Pseudomonas putida gshA (Glutamate--cysteine ligase) [Q88R90]

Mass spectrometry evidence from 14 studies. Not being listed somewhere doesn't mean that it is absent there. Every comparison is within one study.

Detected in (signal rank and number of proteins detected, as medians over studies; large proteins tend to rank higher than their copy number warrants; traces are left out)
- cultured cells | rank 850 of 2000 (13 studies, middle half 820 to 980)

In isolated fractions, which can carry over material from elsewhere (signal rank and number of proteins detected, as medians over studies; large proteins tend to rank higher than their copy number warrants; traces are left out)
- cultured cells, membranes | rank 690 of 2400 (1 study)

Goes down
- acetate vs glucose as carbon source — Pseudomonas putida KT2440 wild-type strain cultures — 2.3× (n=3)
- 24 h vs 8 h in deepwell plates — Pseudomonas putida KT2440 engineered strain 2595 — 1.7× (n=3)
- 48 h vs 8 h in deepwell plates — Pseudomonas putida KT2440 engineered strain 2595 — 2.1× (n=3)